== PSBS2 – Photosystem II 22 kDa protein 2, chloroplastic, Oryza sativa ==

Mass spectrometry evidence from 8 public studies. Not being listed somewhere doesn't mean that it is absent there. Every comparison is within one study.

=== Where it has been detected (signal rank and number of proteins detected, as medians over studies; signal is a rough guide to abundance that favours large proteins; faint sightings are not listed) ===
leaf (Oryza sativa with Magnaporthe oryzae)  #65 of 2300 (1 study)
leaf  #290 of 6800 (6 studies, 48 to 5200)
seedling  #960 of 4200 (1 study)
seed  #2000 of 6000 (1 study)
shoot  #2100 of 4300 (1 study)
shoot (Oryza sativa with Rhizoctonia solani)  #2100 of 4300 (1 study)

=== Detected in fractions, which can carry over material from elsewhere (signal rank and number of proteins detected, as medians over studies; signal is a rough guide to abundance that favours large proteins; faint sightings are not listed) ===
shoot, extracellular vesicles (Oryza sativa with Rhizoctonia solani)  #640 of 3300 (1 study)
shoot, extracellular vesicles  #1100 of 3900 (1 study)

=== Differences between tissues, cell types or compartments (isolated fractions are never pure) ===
seed vs leaf [Oryza sativa]: 5.5x lower (n=3)